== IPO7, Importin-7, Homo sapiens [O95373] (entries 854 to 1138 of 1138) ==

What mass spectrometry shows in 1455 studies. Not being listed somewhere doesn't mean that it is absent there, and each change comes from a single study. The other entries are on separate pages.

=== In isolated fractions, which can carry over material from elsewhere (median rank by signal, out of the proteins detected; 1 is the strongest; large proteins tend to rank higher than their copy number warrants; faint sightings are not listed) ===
• K562 cells, lysosomal insoluble fraction; no. 310 of 3600 (1 study)
• fetal cortex cerebroids, insoluble extracellular matrix fraction; no. 260 of 2500 (1 study)
• H522 cells, culture medium; no. 190 of 1300 (1 study)
• JEG-3 cells, extracellular vesicles (Homo sapiens with Zika virus); no. 220 of 1600 (1 study)
• HNSCC cell lines, culture medium; no. 300 of 3000 (1 study)
• cerebrospinal fluid, extracellular vesicles; no. 120 of 470 (1 study)
• HCC4006 cells, culture medium; no. 170 of 850 (1 study)
• H1975 cells, culture medium; no. 210 of 1200 (1 study)
• MIA PaCa-2 cells, culture medium; no. 300 of 2600 (2 studies, 280 to 330)
• MT-2 cells, culture medium (Homo sapiens with human T-lymphotropic virus 1); no. 170 of 830 (1 study)
• HPDE cells, culture medium; no. 270 of 2000 (1 study)
• Expi293F cells, extracellular vesicles; no. 330 of 2900 (1 study)
• T128 cells, cell surface; no. 330 of 2800 (1 study)
• foreskin fibroblasts, cytoplasm; no. 480 of 5900 (1 study)
• MCF-7 cells, extracellular vesicles; no. 280 of 2000 (1 study)
• HEK293F cells, cytoplasm; no. 480 of 5700 (1 study)
• HEK293 cells, soluble fraction; no. 420 of 4300 (1 study)
• glioblastoma cells, culture medium; no. 320 of 2300 (2 studies, 260 to 380)
• PC-3 cells, extracellular vesicles; no. 400 of 3600 (1 study)
• Huh7 cells, culture medium; no. 250 of 1400 (1 study)
• SUIT-2 cells, culture medium; no. 290 of 1900 (1 study)
• naive pluripotent stem cells, chromatin; no. 510 of 5600 (1 study)
• H3255 cells, culture medium; no. 200 of 840 (1 study)
• plasma cells, cell surface; no. 410 of 3500 (1 study)
• LNCaP cells, extracellular vesicles; no. 430 of 3800 (1 study)
• Huh7 cells, cytoplasm; no. 540 of 5700 (1 study)
• JEG-3 cells, extracellular vesicles; no. 290 of 1600 (1 study)
• MDA-MB-231 cells, culture medium; no. 380 of 2700 (3 studies, 260 to 530)
• red blood cells, membranes; no. 250 of 1100 (1 study)
• HCT116 cells, cytoplasm; no. 410 of 3000 (2 studies, 190 to 630)
• pancreatic cancer cell lines, cell surface; no. 450 of 3600 (1 study)
• MDA-MB-231 cells, extracellular vesicles; no. 350 of 2000 (2 studies, 180 to 510)
• MIA PaCa-2 cells, membranes; no. 370 of 2300 (1 study)
• pancreatic cancer cell lines, nucleus; no. 420 of 2800 (1 study)
• pancreatic cancer cell lines, culture medium; no. 430 of 2900 (2 studies, 280 to 580)
• MDA-MB-231 cells, cytosol; no. 540 of 4200 (1 study)
• HS-5 cells, culture medium; no. 360 of 1900 (1 study)
• brain microvascular endothelial cells, extracellular vesicles (Homo sapiens with Escherichia coli); no. 290 of 1200 (1 study)
• HF-TERT fibroblasts, cell surface (Homo sapiens with human cytomegalovirus); no. 350 of 1700 (1 study)
• HEK293 cells, culture medium; no. 370 of 1900 (2 studies, 130 to 600)
• brain microvascular endothelial cells, culture medium; no. 350 of 1700 (1 study)
• SW480 cells, extracellular vesicles; no. 340 of 1600 (2 studies, 340 to 350)
• HEK293F cells, cytosol; no. 460 of 2900 (1 study)
• lung cancer cell lines, culture medium; no. 550 of 4100 (1 study)
• MIA PaCa-2 cells, soluble fraction; no. 380 of 2000 (1 study)
• MDA-MB-468 cells, culture medium; no. 430 of 2400 (1 study)
• fibroblasts, organelles (Homo sapiens with Murine respirovirus); no. 720 of 6700 (1 study)
• K562 cells, NP-40-soluble fraction; no. 660 of 5400 (1 study)
• PNT2 cells, membranes; no. 500 of 3000 (1 study)
• HIPEC cells, extracellular vesicles (Homo sapiens with Human betaherpesvirus 5); no. 440 of 2300 (1 study)
• middle frontal gyrus, membranes; no. 380 of 1700 (1 study)
• H2228 cells, culture medium; no. 340 of 1300 (1 study)
• HIPEC cells, extracellular vesicles; no. 440 of 2200 (1 study)
• MOLM-14 cells, extracellular vesicles; no. 500 of 2800 (1 study)
• LAPC-4 cells, extracellular vesicles; no. 710 of 5600 (1 study)
• BEAS-2B cells, cytoplasm; no. 590 of 3800 (1 study)
• virions (Human betaherpesvirus 5 with Homo sapiens); no. 460 of 2300 (2 studies, 390 to 530)
• fibroblasts, organelles; no. 790 of 6700 (1 study)
• H1703 cells, culture medium; no. 320 of 1100 (1 study)
• iPSC-derived cortical neurons, insoluble fraction; no. 550 of 3200 (1 study)
• HUVEC, culture medium; no. 550 of 3100 (1 study)
• BLaER1 cells, chromatin; no. 690 of 4800 (1 study)
• colorectal cancer cell lines, culture medium; no. 640 of 4100 (1 study)
• IMR-90 cells, insoluble fraction; no. 860 of 7300 (1 study)
• LS1034 cells, culture medium; no. 760 of 5700 (1 study)
• metastatic melanoma tissue, extracellular vesicles; no. 780 of 6000 (1 study)
• SW480 cells, culture medium; no. 480 of 2200 (1 study)
• pancreatic cancer cells, culture medium; no. 380 of 1300 (1 study)
• cancer-associated fibroblasts, culture medium; no. 660 of 4100 (1 study)
• HEK293T cells, culture medium; no. 410 of 1600 (1 study)
• MM.1S cells, cell surface; no. 570 of 2900 (1 study)
• breast fibroblasts, extracellular vesicles; no. 480 of 1900 (1 study)
• KOPN-8 cells, cell surface; no. 520 of 2100 (1 study)
• pancreatic stellate cells, cell surface; no. 470 of 1800 (1 study)
• retina, RIPA buffer extract; no. 770 of 4600 (1 study)
• fetal cortex cerebroids, cellular CHAPS-soluble fraction; no. 590 of 2700 (1 study)
• MRC-5 cells, membranes; no. 610 of 2800 (1 study)
• brain microvascular endothelial cells, extracellular vesicles; no. 540 of 2200 (2 studies, 350 to 740)
• MDA-MB-231 cells, nucleus; no. 790 of 4600 (1 study)
• trophectoderm stem cells, extracellular vesicles; no. 560 of 2300 (1 study)
• pancreatic stellate cells, culture medium; no. 550 of 2100 (1 study)
• Jurkat cells, extracellular vesicles; no. 720 of 3600 (1 study)
• U2OS cells, microtubule-enriched residue; no. 670 of 2800 (1 study)
• trophectoderm stem cells, nanovesicles; no. 580 of 2100 (1 study)
• COLO 205 cells, extracellular vesicles; no. 580 of 2100 (1 study)
• WI-26 fibroblasts, culture medium; no. 570 of 2000 (1 study)
• COLO 205 cells, culture medium; no. 610 of 2200 (1 study)
• vascular smooth muscle cells, extracellular vesicles; no. 810 of 3900 (1 study)
• HT-29 cells, extracellular vesicles; no. 620 of 2300 (1 study)
• IMR-5 cells, plasma membrane; no. 870 of 4500 (1 study)
• angular gyrus, Sarkosyl-soluble fraction; no. 830 of 4000 (1 study)
• U2OS cells, mitochondria; no. 600 of 2100 (1 study)
• HCT116 cells, culture medium; no. 650 of 2400 (2 studies, 620 to 690)
• SH-SY5Y cells, mitochondria; no. 730 of 3000 (1 study)
• BEL-1 cells, cell surface; no. 640 of 2300 (1 study)
• HCT116 cells, nucleus; no. 730 of 2900 (2 studies, 620 to 840)
• NGP cells, plasma membrane; no. 1000 of 5500 (1 study)
• A549 cells, late endosomes (Homo sapiens with Influenza A virus); no. 1200 of 7200 (1 study)
• U2OS cells, mitochondria-enriched membranes; no. 870 of 3900 (1 study)
• U2OS cells, nucleus; no. 780 of 3100 (1 study)
• brain white matter, myelin; no. 960 of 4600 (1 study)
• P493-6 cells, membranes; no. 750 of 2700 (1 study)
• BEAS-2B cells, nucleus; no. 860 of 3600 (1 study)
• AMO-1 cells, cell surface; no. 790 of 3000 (2 studies, 700 to 870)
• HEK293 cells, nucleoplasm; no. 910 of 4000 (1 study)
• H1299 cells, nuclear inclusions; no. 840 of 3300 (1 study)
• myoblasts, membranes; no. 820 of 3000 (1 study)
• kidney organoids, cellular fraction; no. 980 of 4100 (1 study)
• HCT116 cells, membranes; no. 950 of 3800 (1 study)
• L363 cells, cell surface; no. 850 of 3000 (1 study)
• SU-DHL-5 cells, chromatin; no. 930 of 3400 (1 study)
• engineered vascular tissue, soluble extract; no. 1500 of 8100 (1 study)
• glioblastoma cells, mitochondria-associated membranes; no. 1400 of 7500 (1 study)
• RPMI 8226 cells, cell surface; no. 950 of 3400 (1 study)
• SH-SY5Y cells, plasma membrane; no. 1100 of 4600 (1 study)
• iPSC-derived astrocytes, culture medium; no. 940 of 3100 (1 study)
• PC-3 cells, membranes; no. 1100 of 4600 (1 study)
• K562 cells, lysosomes; no. 1000 of 3700 (1 study)
• ASC52telo cells, extracellular vesicles; no. 1000 of 3700 (1 study)
• U2OS cells, mitochondrial membranes; no. 1000 of 3600 (1 study)
• HEK293F cells, nucleus; no. 1200 of 5100 (1 study)
• A549 cells, early endosomes (Homo sapiens with Influenza A virus); no. 1500 of 7400 (1 study)
• spinal cord, synaptoneurosomes; no. 1300 of 5500 (1 study)
• IMR-90 cells, soluble fraction; no. 1500 of 7100 (1 study)
• neuroblastoma xenograft, plasma membrane; no. 1200 of 4400 (1 study)
• NB-EBC1 cells, plasma membrane; no. 1300 of 5000 (1 study)
• iPSC-derived cardiac fibroblast matrix, decellularized extracellular matrix; no. 1400 of 5700 (1 study)
• NBL-S cells, plasma membrane; no. 1300 of 4800 (1 study)
• SK-N-BE(2)-C cells, plasma membrane; no. 1300 of 4900 (1 study)
• engineered vascular tissue, ECM-enriched extract (guanidine); no. 1700 of 7800 (1 study)
• HEK293T cells, microsomes; no. 1600 of 6400 (1 study)
• HBEC34-KT cells, culture medium; no. 1400 of 5000 (1 study)
• fibroblasts, nucleus; no. 1700 of 6600 (1 study)
• cerebral cortex, synaptoneurosomes; no. 1500 of 5400 (1 study)
• fibroblasts, nucleus (Homo sapiens with Murine respirovirus); no. 1700 of 6600 (1 study)

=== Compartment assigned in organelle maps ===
• cytosol; U2OS cells, NCI-H727 cells, HFFF2 cells, HEK293 cells, THP-1 cells, iNeurons, iPSC-CMs, CFBE41o- cells, A549 cells
• cytoplasm; MRC-5 cells, fibroblasts

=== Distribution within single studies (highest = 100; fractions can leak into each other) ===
• RERF-LC-KJ cells 100, PC-3 cells 66, ABC-1 cells 26
• BT-20 cells 100, HCC1143 cells 90, CAL-51 cells 80, MDA-MB-157 cells 72, down to MCF7 cells 54
• MDA-MB-231 cells 100, HCC2157 cells 96, SUM185PE cells 89, BT-549 cells 73, down to HCC1937 cells 48
• liver sinusoidal endothelial cells 100, hepatic stellate cells 80, Kupffer cells 19, hepatocytes 9
• induced pluripotent stem cells 100, RKO cells 88, HT-29 cells 48
• KOPN-8 cells cell surface 100, REH cells cell surface 76, BEL-1 cells cell surface 71, BV-173 cells cell surface 51, down to EBV B lymphoblastoid cells cell surface 15
• MM6 cells 100, KG-1 cells 95, Kasumi-1 cells 86, Mono-Mac-6 cells 83, down to SD-1 cells 32
• COR-L24 cells 100, TT cells 56, SU.86.86 cells 52, KYSE-270 cells 26
• PL45 cells 100, Hs 766T cells 68, MIA PaCa-2 cells 67, AsPC-1 cells 25
• SK-N-AS cells 100, CAL-33 cells 83, HEK293T cells 68, Jurkat cells 30
• HLF cells 100, HLE cells 80, Hep3B cells 70, HuH-1 cells 61, down to HepG2 cells 39
• BLM cells 100, SK-MEL-147 cells 76, NCI-H1975 cells 69, SK-MEL-2 cells 69, down to Jurkat cells 16
• PANC-1 cells 100, Panc 10.05 cells 90, HPAC cells 69, MIA PaCa-2 cells 54, down to SW1990 cells 34
• A549 cells 100, GAMG cells 69, HepG2 cells 53, K562 cells 35, down to U2OS cells 15
• HLF cells 100, HLE cells 80, PH5CM-LTb1 cells 72, Hep3B cells 70, down to HepG2 cells 39
• GIN31 cells 100, GIN28 cells 54, GIN8 cells 44, astrocytes 42
• PANC-1 and stellate cell co-culture 100, PANC-1 cells 85
• NIH:OVCAR-3 cells 100, ES-2 cells 82, A2780 cells 63, SK-OV-3 cells 56, down to CaOV3 cells 34
• fractions of neural stem cells: cytosol 100, whole 90, nucleus 31
• fractions of MDA-MB-231 cells: large extracellular vesicles 100, blebbisomes 72, motile vesicles 64, small extracellular vesicles 35

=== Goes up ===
• extracellular vesicles isolated from human amniotic fluid | term vs second trimester gestation | 1.9x (n=6)
• primary B cells isolated from human peripheral blood and cultured | EBV infection (2 days) vs uninfected | 1.9x (n=3)
• primary B cells isolated from human peripheral blood and cultured | EBV infection (4 days) vs uninfected | 1.9x (n=3)
• primary B cells isolated from human peripheral blood and cultured | EBV infection (7 days) vs uninfected | 1.5x (n=3)
• purified blood neutrophil granulocytes from humans | chronic granulomatous disease vs healthy | 1.6x (n=5)
• surgically resected breast tissue from patients with triple-negative breast cancer | triple-negative breast tumor vs matched adjacent non-tumor tissue | 1.8x (n=9)
• human Caki-1 clear cell renal carcinoma cells | ERRα shRNA knockdown vs control shRNA | 1.5x (n=3)
• human Calu-3 cells | SARS-CoV-2 infection (24 h) vs mock | 1.9x (n=3)
• human Calu-3 lung adenocarcinoma cells | alpha variant SARS-CoV-2 (7 days) vs not infected | 1.3x (n=3)
• colon tissue from colorectal cancer patients | colorectal cancer tumor vs adjacent normal tissue | 1.5x (n=45)
• normal human dermal fibroblasts cultured in vitro | conversion into adipocyte-like cells vs non-converted fibroblasts | 2.6x (n=6)
• pan-cytokeratin-positive keratinocytes laser-microdissected from FFPE skin biopsies of people | toxic epidermal necrolysis vs healthy skin | 1.6x (n=5)
• esophageal biopsies from people | active eosinophilic esophagitis vs controls without active disease | 1.8x (n=15)
• crude chromatin fraction of human HEK293 cells | heat shock vs control | 2.4x (n=3)
• crude chromatin fraction of human HEK293 cells | heat shock followed by recovery vs control | 1.8x (n=3)
• extracellular vesicles from human HEK-293T cells | TSPAN3 overexpression vs CD63 overexpression | 2.1x (n=3)
• AIFM1 complex size-exclusion fractions (100-200 kDa) of lysates from human HEK293T cells | AIFM1 knockout vs wild type | 1.6x (n=4)
• immature hepatocytes (day 16 of differentiation) derived from human embryonic stem cells | HNF4A DNA-binding domain deletion vs wild type, at day 16 | 1.6x (n=4)
• laser-microdissected inner epidermis (excluding stratum corneum) of human skin biopsies | lesional psoriasis skin vs healthy control skin | 1.5x (n=8)
• lysosomes isolated by Lyso-IP from human K562 CRISPRi cells (total lysosomal extract) | ATP6V1E1 knockdown vs non-targeting control | 1.5x (n=3)
• kidney organoids differentiated from human induced pluripotent stem cells | day 34 vs day 22 of differentiation | 1.5x (n=3)
• liver tissue from patients with hepatocellular carcinoma | hepatocellular carcinoma tumor vs adjacent non-tumor tissue | 1.9x (n=124)
• liver tissue of hepatocellular carcinoma patients | hepatocellular carcinoma tumor vs matched adjacent non-tumor tissue | 1.8x (n=8)
• human MDA-MB-231 breast cancer cells vs human MCF-10A breast epithelial cells | MDA-MB-231 triple-negative breast cancer cells vs non-tumorigenic MCF-10A cells | 1.6x (n=9)
• human OE33 oesophageal adenocarcinoma cells | radioresistant OE33R vs parental radiosensitive OE33P | 1.6x (n=4)
• human PC3 prostate cancer cells vs human RWPE-1 benign prostate epithelial cells | PC3 prostate cancer cells vs benign RWPE-1 cells, both in MEM | 1.9x (n=3)
• human induced pluripotent stem cell-derived retinal pigment epithelium monolayers | 12 h after enzymatic dissociation vs undissociated monolayer | 1.5x (n=3)
• human induced pluripotent stem cell-derived retinal pigment epithelium monolayers | 48 h after enzymatic dissociation vs undissociated monolayer | 1.7x (n=3)
• full-thickness skin biopsies from leg wounds of healthy older adults | 2 days after wounding vs 1 day after wounding | 2.1x (n=14)
• full-thickness skin biopsies from leg wounds of healthy older adults | 7 days after wounding vs 1 day after wounding | 1.9x (n=14)
• human SK-N-BE2 neuroblastoma cells | VZV infection (48 h) vs uninfected | 1.5x (n=12)
• culture supernatant of human THP-1 cells | TNF plus cycloheximide (24 h) vs before treatment | 2x (n=4)
• culture supernatant of human U937 cells | TNF plus Smac mimetic plus IDN-6556 (3 h) vs untreated | 2.5x (n=4)
• culture supernatant of human U937 cells | TNF plus Smac mimetic plus IDN-6556 (7 h) vs untreated | 2.2x (n=4)
• urothelial bladder cancer tissue from patients | stage T1 grade 2-3 vs stage Ta grade 1 tumours | 2.9x (n=6)
• urothelial bladder cancer tissue from patients | stage T2-T3 grade 3 vs stage Ta grade 1 tumours | 2.5x (n=6)

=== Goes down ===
• human 1BR3-hTERT immortalized fibroblasts | 6 Gy irradiation (48 h) vs untreated, in PBRM1 knockout cells | 1.3x (n=2)
• human A375 melanoma cells | vemurafenib (24 h) vs untreated | 1.5x (n=3)
• high-abundance-protein-depleted serum from adult humans | COVID-19 patients vs healthy controls | 1.7x (n=7)
• human bone marrow-derived mesenchymal stromal cells expanded in culture | adipogenic differentiation (14 days) vs undifferentiated | 2.1x (n=5)
• human neocortex-derived neuroepithelial stem cell cultures | 60 days of differentiation vs undifferentiated stem cells | 1.9x (n=3)
• human neocortex-derived neuroepithelial stem cell cultures | 90 days of differentiation vs undifferentiated stem cells | 2.1x (n=3)
• human neocortex-derived neuroepithelial stem cell cultures | 120 days of differentiation vs undifferentiated stem cells | 2.2x (n=2)
• conditioned medium of human DiFi colorectal cancer cells | 3D bioreactor vs 2D plate culture, exomeres | 2x (n=3)
• conditioned medium of human DiFi colorectal cancer cells | 3D bioreactor vs 2D plate culture, supermeres | 2.8x (n=3)
• embryoid bodies differentiated from human HS980 embryonic stem cells vs human HS980 embryonic stem cells | embryoid body differentiation vs undifferentiated stem cells | 1.3x (n=3)
• esophageal biopsies from humans | Barrett's esophagus vs normal esophagus | 4.9x (n=5)
• human HEK293 cells | MRPS27 knockout vs wild type | 2.6x (n=4)
• human induced pluripotent stem cells undergoing hepatogenic differentiation | day 12 of hepatogenic differentiation vs day 0 undifferentiated | 2.8x (n=4)
• human induced pluripotent stem cells undergoing hepatogenic differentiation | day 12 of HC3X differentiation vs day 0 undifferentiated | 4.1x (n=4)
• human induced pluripotent stem cells undergoing hepatogenic differentiation | day 20 of HC3X differentiation vs day 0 undifferentiated | 4.7x (n=4)
• human HFFF-TERT fibroblasts | MG132 (from 2 h after infection) vs no MG132, in vaccinia virus infection at 12 h | 1.3x (n=3)
• human HMC3 microglial cells | Torin2 (24 h) vs DMSO | 1.5x (n=3)
• human hTERT RPE-1 retinal pigment epithelial cells | ionizing radiation-induced senescence vs proliferating cells | 1.7x (n=4)
• human imBMEP-A immortalized bone marrow erythroid progenitor cells | day 7 vs day 0 of differentiation | 2x (n=8)
• induced hepatocytes differentiated from human iPSCs in culture vs human induced pluripotent stem cells | induced hepatocytes vs iPSCs, both control | 2.2x (n=5)
• human hiPSC-derived Ngn2-induced neurons vs human hiPSCs | Ngn2-induced neurons (18 days) vs hiPSCs | 2.3x (n=2)
• human iPSC-derived NGN2-induced glutamatergic neurons | differentiation time point 10 vs time point 1 | 2.8x (n=2)
• H9 human embryonic stem cells differentiating into induced neurons by NGN2 induction | day 4 vs day 0 of neuronal differentiation | 1.5x (n=2)
• H9 human embryonic stem cells differentiating into induced neurons by NGN2 induction | day 6 vs day 0 of neuronal differentiation | 1.4x (n=2)
• H9 human embryonic stem cells differentiating into induced neurons by NGN2 induction | day 8 vs day 0 of neuronal differentiation | 1.7x (n=2)
• H9 human embryonic stem cells differentiating into induced neurons by NGN2 induction | day 10 vs day 0 of neuronal differentiation | 1.6x (n=2)
• H9 human embryonic stem cells differentiating into induced neurons by NGN2 induction | day 12 vs day 0 of neuronal differentiation | 1.7x (n=2)
• human iPSC-derived NGN2-induced glial-free excitatory neurons (igNeurons) differentiated from iPSCs | 9 days of differentiation vs undifferentiated iPSCs | 2.4x (n=3)
• human iPSC-derived NGN2-induced glial-free excitatory neurons (igNeurons) differentiated from iPSCs | day 40 neurons vs undifferentiated iPSCs | 2.6x (n=3)
• human iPSC-derived cells carrying doxycycline-inducible NGN2, cultured feeder-free | day 7 of neuronal induction vs undifferentiated iPSCs | 1.7x (n=3)
• human iPSC-derived cells carrying doxycycline-inducible NGN2, cultured feeder-free | day 14 of neuronal induction vs undifferentiated iPSCs | 1.9x (n=3)
• human KOLF2.1J iPSCs differentiated into neurons in culture | day 7 of neuronal differentiation vs undifferentiated iPSCs | 1.9x (n=5)
• human KOLF2.1J iPSCs differentiated into neurons in culture | day 10 of neuronal differentiation vs undifferentiated iPSCs | 1.9x (n=5)
• human KOLF2.1J iPSCs differentiated into neurons in culture | day 14 of neuronal differentiation vs undifferentiated iPSCs | 2.1x (n=5)
• human KOLF2.1J iPSCs differentiated into neurons in culture | day 21 of neuronal differentiation vs undifferentiated iPSCs | 2.1x (n=5)
• human KOLF2.1J iPSCs differentiated into neurons in culture | day 28 of neuronal differentiation vs undifferentiated iPSCs | 2x (n=5)
• human NGN3-inducible iPSC-derived neurons (NGN3m line) differentiated in culture | day 5 vs day 0 of doxycycline-induced NGN3 differentiation | 1.5x (n=3)
• human NGN3-inducible iPSC-derived neurons (NGN3m line) differentiated in culture | day 5 vs day 3 of doxycycline-induced NGN3 differentiation | 2.1x (n=3)
• human Ff-I01 iPSCs differentiated into hepatocyte-like cells in 2D culture | day 7 of differentiation vs day 0 iPSCs | 2.3x (n=3)
• human Ff-I01 iPSCs differentiated into hepatocyte-like cells in 2D culture | day 9 of differentiation vs day 0 iPSCs | 2.5x (n=3)
• human Ff-I01 iPSCs differentiated into hepatocyte-like cells in 2D culture | day 11 of differentiation vs day 0 iPSCs | 3.3x (n=3)
• human Ff-I01 iPSCs differentiated into hepatocyte-like cells in 2D culture | day 13 of differentiation vs day 0 iPSCs | 4.5x (n=3); this study has 2 more such comparisons
• human K029A melanoma cells | chronic BRAF-inhibitor resistant vs parental, both DMSO-treated | 1.4x (n=3)
• immortalized human KM155C25 skeletal muscle satellite cells | differentiation day 2 (48 h) vs proliferating myoblasts (day -1) | 1.4x (n=3)
• immortalized human KM155C25 skeletal muscle satellite cells | differentiation day 3 (72 h) vs proliferating myoblasts (day -1) | 1.3x (n=3)
• human LNCaP prostate cancer cells grown as 3D organoids in matrix | apalutamide-resistant vs parental | 1.6x (n=4)
• human LUHMES cells differentiated towards neurons in culture | day 15 of differentiation vs day 0, wild type | 2.3x (n=3)
• human MDA-MB-231 breast cancer cells | palbociclib (7 days) vs DMSO, in serum-containing medium | 1.4x (n=2)
• human NB1 neuroblastoma cells | ALKAL2 with lorlatinib vs ALKAL2 alone, 24 h | 1.3x (n=2)
• human PANC-1 pancreatic cancer cells | RMC-7977 (168 h) vs DMSO | 1.6x (n=3)
• human PaTu-8902 pancreatic cancer cells | 500 nM brequinar (7 days) vs DMSO | 1.5x (n=3)
• human ReNcell neural stem cells differentiated into neurons | day 3 vs day 0 of neuronal induction, 2D culture | 1.6x (n=2)
• human ReNcell neural stem cells differentiated into neurons | day 8 vs day 0 of neuronal induction, 2D culture | 1.5x (n=2)
• human ReNcell neural stem cells differentiated into neurons | day 18 vs day 0 of neuronal induction, 2D culture | 1.6x (n=2)
• human SH-SY5Y neuroblastoma cells | differentiated vs undifferentiated, wild type | 1.9x (n=3)
• human SH-SY5Y neuroblastoma cells | retinoic acid in 10% FBS for 6 days vs undifferentiated | 1.5x (n=3)
• human SH-SY5Y neuroblastoma cells | retinoic acid in 3% FBS for 6 days vs undifferentiated | 1.6x (n=3)
• human SH-SY5Y neuroblastoma cells | differentiation for 10 days vs undifferentiated, wild type | 1.6x (n=3)
• patient-derived SU-DIPGXIII diffuse midline glioma cells | FB23-2 (8 µM, 24 h) vs DMSO | 2x (n=3)
• human U937 promonocytic cells | DON vs untreated | 1.3x (n=3)
• human U937 promonocytic cells | DON plus prostratin vs untreated | 1.4x (n=3)
• human WaGa Merkel cell carcinoma cells | TA shRNA knockdown vs no knockdown, both with doxycycline for 9 days | 3.9x (n=3)
• human WaGa Merkel cell carcinoma cells | TA shRNA knockdown vs wild type (10 days) | 3.7x (n=3)

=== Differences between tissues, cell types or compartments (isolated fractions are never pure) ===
• Homo sapiens CD4+ T cells | nucleus vs cytosol, resting cells | 3x lower (n=3)
• Homo sapiens CD4+ T cells | membrane/organelle fraction vs cytosol, resting cells | 2.4x lower (n=3)
• Homo sapiens cultured cells | nucleus vs cytoplasm in mock-infected cells | 3.1x lower (n=4)
• conditioned medium of human DiFi colorectal cancer cells | supermeres vs extracellular vesicle pellet, 3D culture | 2.6x lower (n=3)
• Homo sapiens foreskin fibroblasts | nuclear vs cytoplasmic fraction, mock-infected | 6.8x lower (n=3)
• Homo sapiens plasma membrane | HBMEC/ciB vs hCMEC/D3 plasma membrane | 1.5x higher (n=3)
• Homo sapiens | HCT116 vs HCT15 cells, both with BSA vehicle | 1.8x lower (n=6)
• Homo sapiens HEK293F cells | nuclear fraction vs cytoplasmic fraction | 2.6x lower (n=4)
• human HEK293T cells expressing cleavable epitope-tagged REEP5 | microsomes vs cell lysate | 1.4x lower (n=3)
• Homo sapiens | hepatic stellate cells vs hepatocytes | 7.2x higher (n=3)
• Homo sapiens | HepG2 cells vs PH5CH hepatocytes | 1.5x lower (n=3)
• Homo sapiens | HT-29 cells vs iPSCs | 1.8x lower (n=3)
• Homo sapiens | hiPS cells vs HEK293 cells, both carrying inducible KRAB-dCas9 | 1.8x lower (n=3)
• Homo sapiens | KURAMOCHI vs NIHOVCAR3 cells | 2.6x lower (n=6)
• Homo sapiens | liver sinusoidal endothelial cells vs hepatocytes | 9.5x higher (n=3)
• Homo sapiens | MCF-7 vs HEK293 cells | 1.5x lower (n=3)
• extracellular vesicles from human MDA-MB-231 breast cancer cells | MoVes vs small EVs | 1.8x higher (n=3)
• human neural stem cells | nucleus vs whole cell input | 2.5x lower (n=4)
• human neural stem cells | nucleus vs cytosol | 3x lower (n=4)
• Homo sapiens | hSYN1::dTomato+ neurons vs SOX2::EGFP+ progenitors at day 40 | 1.4x lower (n=3)
• Homo sapiens | ductal organoids vs exocrine tissue | 2.6x higher (n=2)
• Homo sapiens | PC3 vs 22RV1 cells, both vehicle controls in full medium | 1.9x higher (n=2)
• Homo sapiens | SCC-25 cells vs HSC-6 cells | 1.9x higher (n=3)
• Homo sapiens skeletal muscle fibers | fast-twitch vs slow-twitch fibers, before training | 1.8x higher (n=5)
• human SW480 colorectal cancer cells | small extracellular vesicles vs cell lysate | 1.9x lower (n=3)
• human SW620 colorectal cancer cells | small extracellular vesicles vs cell lysate | 1.9x lower (n=3)

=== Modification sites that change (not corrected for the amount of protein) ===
• K1013 acetylation (O95373): human HAP1 cells | HDAC3 knockout with catalytically inactive HDAC3 vs wild type | 1.5x lower (n=3)
• S1020 phosphorylation (O95373): human MIA PaCa-2 cells | 10% serum (10 min) vs untreated | 7.5x higher (n=4)
• S1020 phosphorylation (O95373): human ML-1 cells | 10% serum (10 min) vs untreated | 12x higher (n=4)